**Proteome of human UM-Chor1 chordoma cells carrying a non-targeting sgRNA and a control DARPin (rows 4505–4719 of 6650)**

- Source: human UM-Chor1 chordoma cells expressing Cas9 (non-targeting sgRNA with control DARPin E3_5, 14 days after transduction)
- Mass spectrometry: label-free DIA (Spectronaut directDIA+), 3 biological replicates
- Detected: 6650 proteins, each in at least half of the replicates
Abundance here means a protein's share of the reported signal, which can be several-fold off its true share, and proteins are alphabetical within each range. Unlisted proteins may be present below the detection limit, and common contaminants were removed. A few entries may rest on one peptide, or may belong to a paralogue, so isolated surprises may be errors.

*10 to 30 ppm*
- ABCA3
- ARIH2
- BNIP2
- CARMIL2
- CASC3
- CCN1
- CD276
- CDK17
- CENPB
- CES2
- CHST14
- CLK3
- CLN8
- CMTM7
- CNNM4
- CNOT6
- COMMD7
- CRTC1
- CWC25
- DCP1A
- EHBP1L1
- ERGIC3
- ERVK-21/HERVK_113/HERV-K104
- EXT2
- FAM107B
- FBXO6
- FLYWCH2
- GAS6
- GDAP1
- GLB1
- GLIPR2
- GPATCH8
- GPHN
- GPN3
- GRAMD1A
- HEATR3
- HELZ
- HLA-H
- IL1RAP
- INTS10
- INTS5
- IRF9
- KDM3B
- KLHL21
- MARS2
- MRM1
- MT-ATP8
- NCBP3
- NDUFV2
- NKAP
- NMNAT1
- NOP9
- NPR2
- PAFAH2
- PALS1
- PHF2
- PICK1
- PNPLA2
- POLB
- POMGNT1
- PPP6R2
- PTRHD1
- R3HDM4
- RANBP9
- RELCH
- RHBDD2
- RING1
- RIPOR1
- RPL36AL
- RPS6KB1
- SCD5
- SEC11C
- SIK3
- SLC39A1
- SRPK1
- STARD7
- STAT5B
- STK11IP
- SUPT4H1
- SVIP
- TBC1D24
- TMEM161A
- TMEM168
- TMEM259
- TRAPPC8
- TRIM5
- TRMT1L
- TRMT2A
- TTC39C
- TTC5
- TUBB8
- UBE4B
- UBTD1
- UVRAG
- XYLT2
- ZFAND6
- ZNF148
- ZNHIT2

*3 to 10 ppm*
- ABHD5
- ABTB3
- ACAD8
- ACYP2
- ADAM17
- AFF1
- AGAP3
- AKAP8
- ALG11
- ALKBH2
- ANKZF1
- ANTXR1
- ARL15
- ATRN
- BACE2
- BLTP3A
- C2CD4C
- CCNH
- CDK11B
- CDK15
- CMC1
- CMTM6
- COA1
- CRIM1
- CRLF3
- CSNK1G1
- CTDSP1
- CUL7
- DGKE
- DNAJA4
- ECM1
- EDEM3
- EMC10
- ENTPD6
- ERO1B
- FADD
- FUCA2
- GALC
- GALNT7
- GCFC2
- GLYR1
- GOLGA4
- GOLGA7B
- GORASP1
- GRK2
- HDAC6
- HLA-E
- IFI16
- INPP4B
- JMY
- KATNAL1
- KBTBD2
- KHK
- KIDINS220
- KIF4A
- KLC4
- LEO1
- MAP4K2
- MED24
- MFAP1
- MITD1
- MLST8
- MRPS12
- MYO10
- NAA11
- NIPBL
- NME2P1
- NME7
- NMRAL1
- NOL12
- NOMO1
- NTAQ1
- OASL
- PCBP3
- PCTP
- PFDN4
- PIP5K1C
- POLR3A
- PPP4R1
- PPP4R3B
- PTGR1
- RAB20
- RAF1
- RAP1B
- RBM3
- REPS1
- RHBDF2
- RNF123
- SACS
- SCAND3
- SFT2D1
- SH3BGRL2
- SLC25A32
- SLC2A13
- SRR
- STEEP1
- STK38L
- TACC2
- TAF5
- TK2
- TMED3
- TMEM123
- TMEM147
- TMEM245
- TMEM41B
- TNIP1
- TOR2A
- TREMBL:Q1RMK2
- TST
- UBE2J1
- UTP6
- WAPL
- WDR81
- WIPF2
- ZCRB1
- ZFYVE1
- ZPR1